Title: Homo sapiens Sin3 histone deacetylase corepressor complex component SDS3 (SUDS3) [Q9H7L9] (entries 1 to 173 of 346)

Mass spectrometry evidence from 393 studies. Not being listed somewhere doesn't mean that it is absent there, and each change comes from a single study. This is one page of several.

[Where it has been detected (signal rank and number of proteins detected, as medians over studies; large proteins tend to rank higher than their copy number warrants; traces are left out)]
- OECM-1 cells | no. 400 of 6700 (1 study)
- neurons | no. 1700 of 5800 (1 study)
- skin tumor | no. 1800 of 6500 (1 study)
- 2-cell embryo | no. 1900 of 6100 (1 study)
- neural progenitor cells | no. 2100 of 7300 (3 studies, 1900 to 3600)
- double-positive cells | no. 1800 of 5800 (1 study)
- iPSC-derived cardiomyocytes | no. 2400 of 8600 (2 studies, 2000 to 2700)
- Flp-In T-REx 293 cells | no. 2400 of 8300 (1 study)
- KM12C cells | no. 2400 of 6800 (1 study)
- MEL202 R625G-DEG cells | no. 2600 of 7900 (1 study)
- iPSC-derived neuronal cells | no. 2600 of 7600 (1 study)
- KM12 cells | no. 2500 of 6700 (1 study)
- trophectoderm-like cells | no. 2800 of 8600 (1 study)
- A549 cells (Homo sapiens with Simian adenovirus Y25 with Severe acute respiratory syndrome coronavirus 2) | no. 2400 of 6400 (1 study)
- germinal vesicle oocytes | no. 2400 of 6000 (1 study)
- medulloblastoma tumor | no. 2800 of 8300 (1 study)
- stem cell-derived cerebral organoids | no. 2300 of 5600 (1 study)
- NALM-6 cells | no. 2800 of 8100 (1 study)
- telencephalic organoids | no. 2400 of 5900 (1 study)
- HLE-B3 cells | no. 2200 of 4600 (1 study)
- KM12SM cells | no. 2600 of 6700 (1 study)
- T-ALL cells | no. 2800 of 7500 (1 study)
- iPSC-derived neural cells | no. 3000 of 8300 (1 study)
- T2 cells | no. 2200 of 4700 (1 study)
- PEO1 cells | no. 2600 of 6300 (1 study)
- ventricular zone | no. 1700 of 2600 (1 study)
- 22Rv1 cells | no. 2700 of 6300 (4 studies, 2600 to 3700)
- MD55A3 cells | no. 3000 of 7700 (1 study)
- cortical plate | no. 1700 of 2600 (1 study)
- Hs 578T cells | no. 2500 of 5500 (1 study)
- MOLT-4 cells | no. 2700 of 6100 (1 study)
- H460 cells | no. 2800 of 6500 (1 study)
- QBI-293 cells | no. 2900 of 7000 (1 study)
- BT-20 cells | no. 3200 of 8100 (1 study)
- hESC-derived organoids | no. 3000 of 7200 (1 study)
- HL-60 cells | no. 2700 of 5600 (2 studies, 2600 to 2800)
- mammary epithelial and breast cancer cell lines | no. 2400 of 4300 (1 study)
- prostate cancer cells | no. 3600 of 9600 (1 study)
- CD4+ T cells | no. 3200 of 7700 (2 studies, 2300 to 4200)
- RC-K8 cells | no. 3200 of 7800 (1 study)
- Ishikawa cells | no. 3000 of 6800 (1 study)
- TEX cells | no. 3000 of 6800 (1 study)
- embryonic stem cells | no. 3400 of 8100 (4 studies, 1800 to 3900)
- OVCAR-8 cells | no. 3100 of 6600 (1 study)
- pancreatic cancer cells | no. 2900 of 5900 (2 studies, 1200 to 4600)
- cultured breast cell line | no. 3100 of 6900 (1 study)
- SEM cells | no. 3400 of 8100 (1 study)
- N/TERT-1 keratinocytes | no. 3100 of 6900 (1 study)
- medulloblastoma | no. 3300 of 7700 (2 studies, 2800 to 3900)
- CD8+ CAR-T cells | no. 3000 of 6400 (1 study)
- Kasumi-1 cells | no. 2500 of 4500 (1 study)
- MelJuSo cells | no. 3100 of 6700 (1 study)
- giant cell tumor of bone cells | no. 3200 of 7000 (1 study)
- SH-SY5Y cells | no. 3300 of 7500 (11 studies, middle half 2900 to 4400)
- ARPE-19 cells | no. 3500 of 8300 (1 study)
- MV4-11 cells | no. 3300 of 7400 (3 studies, 2900 to 3800)
- lymphoma cell lines | no. 3700 of 9100 (1 study)
- iPSC-derived podocytes | no. 2300 of 3400 (1 study)
- HFFF-TERT fibroblasts (Homo sapiens with human cytomegalovirus) | no. 3000 of 5800 (1 study)
- 1321N1 cells | no. 4000 of 11000 (1 study)
- Merkel cell carcinoma xenograft tumor (Homo sapiens with Mus musculus) | no. 4000 of 11000 (1 study)
- lung tumor | no. 3200 of 6800 (2 studies, 1900 to 4600)
- osteosarcoma cells | no. 3300 of 7100 (1 study)
- AML cells | no. 3000 of 5800 (4 studies, 2000 to 3400)
- BT-474 cells | no. 3100 of 6100 (3 studies, 1700 to 3500)
- peripheral blood mononuclear cells | no. 3100 of 5900 (3 studies, 2100 to 3200)
- HepAD38 cells | no. 2600 of 4400 (1 study)
- HaCaT cells | no. 3700 of 8400 (3 studies, 3000 to 5400)
- KYSE-270 cells | no. 3600 of 8300 (1 study)
- HaCaT cells (Homo sapiens with Human alphaherpesvirus 1) | no. 3000 of 5800 (1 study)
- K029A cells | no. 3200 of 6300 (1 study)
- T24 cells | no. 3500 of 7700 (2 studies, 3000 to 4100)
- neural stem cells | no. 3700 of 8400 (2 studies, 3100 to 4300)
- T cells | no. 2900 of 5100 (1 study)
- naive T cells | no. 3000 of 5400 (1 study)
- iPSC-derived cardioids | no. 2800 of 4600 (1 study)
- A375 cells | no. 3700 of 8000 (5 studies, 1700 to 5400)
- induced neurons | no. 3600 of 7600 (3 studies, 1500 to 5800)
- memory T cells | no. 3000 of 5500 (1 study)
- A2780 cells | no. 3500 of 7300 (3 studies, 2400 to 5100)
- NB1 cells | no. 3800 of 8300 (2 studies, 3600 to 3900)
- OCI-Ly1 cells | no. 3700 of 7900 (1 study)
- MDA-MB-231 cells | no. 3300 of 6400 (9 studies, middle half 3000 to 4800)
- COR-L24 cells | no. 3800 of 8500 (1 study)
- MCF-7 cells | no. 3400 of 6700 (16 studies, middle half 2600 to 4200)
- LNCaP AI cells | no. 3400 of 6700 (1 study)
- SK-N-BE(2) cells | no. 3400 of 6600 (2 studies, 3200 to 3600)
- induced pluripotent stem cells | no. 3700 of 7700 (10 studies, middle half 3100 to 4100)
- Jurkat cells | no. 3500 of 7100 (10 studies, middle half 3200 to 3900)
- T47D cells | no. 3200 of 5800 (2 studies, 1900 to 4500)
- granulosa cells | no. 3200 of 5700 (1 study)
- D283 Med cells | no. 4100 of 9600 (1 study)
- MM.1S cells | no. 3500 of 6900 (4 studies, 2900 to 4100)
- iPSC-derived dopaminergic neurons | no. 3900 of 8800 (1 study)
- GSC456 glioblastoma stem cells | no. 3500 of 7000 (1 study)
- pluripotent stem cells | no. 3200 of 5600 (1 study)
- cultured cancer cells | no. 3900 of 8300 (1 study)
- choroid plexus organoids | no. 3400 of 6300 (1 study)
- LS180 cells | no. 4400 of 11000 (1 study)
- SU.86.86 cells | no. 3800 of 7900 (1 study)
- iPSC-derived retinal pigment epithelium | no. 3700 of 7600 (1 study)
- mobilized peripheral blood CD34+ cells | no. 3900 of 8300 (1 study)
- iPSC-derived neurons | no. 3700 of 7500 (2 studies, 3400 to 4100)
- fibroblasts (Homo sapiens with Human betaherpesvirus 5) | no. 3600 of 6900 (1 study)
- MDA-MB-468 cells | no. 4000 of 8800 (2 studies, 3400 to 4600)
- BE(2)-C cells | no. 3700 of 7400 (1 study)
- low-grade serous ovarian carcinoma cell lines | no. 3200 of 5500 (1 study)
- LPS141 cells | no. 3600 of 6600 (1 study)
- Flp-In 293 cells | no. 3800 of 7700 (1 study)
- head and neck squamous cell carcinoma tumor | no. 4200 of 9200 (1 study)
- lung adenocarcinoma cells | no. 3700 of 7100 (2 studies, 3100 to 4300)
- VCaP cells | no. 3500 of 6300 (2 studies, 3300 to 3700)
- luminal progenitor cells | no. 3400 of 5800 (1 study)
- HAP1 cells | no. 3800 of 7100 (9 studies, middle half 3500 to 4500)
- H441 cells | no. 3900 of 7600 (1 study)
- CaOV3 cells | no. 3200 of 5000 (1 study)
- TIG-3 cells | no. 3700 of 6700 (1 study)
- VL-17A cells | no. 3500 of 6100 (1 study)
- pancreas | no. 3500 of 6200 (1 study)
- Ramos cells | no. 3000 of 4500 (3 studies, 2600 to 4100)
- mesenchymal stem cells | no. 3700 of 6800 (1 study)
- LM2 cells | no. 3900 of 7400 (1 study)
- PNT1A cells | no. 3300 of 5300 (1 study)
- BT-549 cells | no. 3800 of 7000 (3 studies, 2200 to 4800)
- Caco-2 cells (Homo sapiens with Severe acute respiratory syndrome coronavirus 2) | no. 3500 of 6100 (2 studies, 2500 to 4600)
- U2OS cells | no. 3900 of 7600 (7 studies, 3400 to 5100)
- NIH:OVCAR-3 cells | no. 3200 of 4900 (1 study)
- DLD-1 cells | no. 4300 of 8900 (3 studies, 1800 to 4900)
- NT2-D1 cells | no. 3100 of 4800 (1 study)
- NCI-H929 cells | no. 4200 of 8500 (1 study)
- EA.hy926 cells | no. 4000 of 7900 (2 studies, 3300 to 4700)
- HepG2 cells | no. 4000 of 7700 (13 studies, middle half 3600 to 4200)
- CD34+ hematopoietic stem/progenitor cells | no. 3800 of 7000 (1 study)
- TT cells | no. 4100 of 8100 (1 study)
- MCF7 and T47D cells | no. 3900 of 7400 (1 study)
- A431 cells | no. 4100 of 8000 (2 studies, 3100 to 5000)
- HEK293T cells | no. 3900 of 7200 (18 studies, middle half 3200 to 4400)
- T-REx-293 cells | no. 4300 of 8900 (1 study)
- iPSC-derived midbrain progenitor cells | no. 3700 of 6700 (1 study)
- SK-MEL-2 cells | no. 3700 of 6600 (1 study)
- SW1463 cells | no. 4300 of 8600 (1 study)
- HEK293 cells | no. 3900 of 7100 (26 studies, middle half 3200 to 4500)
- IGROV1 cells | no. 3300 of 5200 (1 study)
- LNCaP cells | no. 3700 of 6400 (4 studies, 3400 to 5300)
- cerebral organoids | no. 3900 of 7200 (4 studies, 2600 to 4700)
- blood neutrophils | no. 3300 of 5000 (1 study)
- fibroblasts | no. 4000 of 7500 (2 studies, 3400 to 4700)
- PSN1 cells | no. 4400 of 8900 (1 study)
- MCF10A cells | no. 4000 of 7300 (4 studies, 2800 to 5900)
- ovarian tumor | no. 4200 of 8100 (2 studies, 3800 to 4600)
- colon cancer cells | no. 3700 of 6100 (1 study)
- HMC3 cells | no. 4300 of 8100 (2 studies, 3000 to 5500)
- leukemic stem/progenitor cells | no. 4200 of 7800 (1 study)
- A549 cells (Homo sapiens with Influenza A virus) | no. 4500 of 8800 (2 studies, 3100 to 5800)
- U937 cells | no. 3800 of 6400 (3 studies, 2700 to 4000)
- OPM-2 cells | no. 4300 of 8100 (1 study)
- THP-1 cells | no. 3700 of 6000 (5 studies, 2900 to 4300)
- JJN-3 cells | no. 4400 of 8400 (1 study)
- SW480 cells | no. 4400 of 8200 (4 studies, 3300 to 5000)
- HT-29 cells | no. 4400 of 8300 (4 studies, 3800 to 4600)
- NCI-H1568 cells | no. 4100 of 7200 (1 study)
- foreskin fibroblasts | no. 4600 of 9000 (1 study)
- embryoid bodies | no. 4100 of 7200 (1 study)
- 293T cells (Homo sapiens with Severe acute respiratory syndrome coronavirus 2) | no. 4200 of 7600 (1 study)
- OVCAR-3 cells | no. 4500 of 8700 (2 studies, 4300 to 4700)
- Huh7 cells (Homo sapiens with Severe acute respiratory syndrome coronavirus 2) | no. 4200 of 7600 (1 study)
- NCI-H660 cells | no. 4700 of 9500 (1 study)
- dermal microvascular endothelial cells | no. 3900 of 6500 (1 study)
- bone marrow mesenchymal stem cells | no. 4100 of 7100 (1 study)
- iPSC-derived microglia | no. 4000 of 6700 (2 studies, 3300 to 4700)
- KBM-7 cells | no. 4200 of 7500 (1 study)
- K562 cells | no. 4200 of 7300 (11 studies, middle half 3500 to 4700)
- HEK293T cells (Homo sapiens with Severe acute respiratory syndrome coronavirus 2) | no. 3500 of 5200 (1 study)